Neurospora crassa NCU11369 – BAR domain-containing protein

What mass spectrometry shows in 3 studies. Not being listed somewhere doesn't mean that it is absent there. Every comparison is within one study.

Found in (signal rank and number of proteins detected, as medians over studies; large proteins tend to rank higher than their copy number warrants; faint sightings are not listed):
conidia — rank 510 of 3600 (1 study)
cultured cells — rank 560 of 3200 (2 studies, 560 to 570)
mycelium — rank 600 of 3600 (1 study)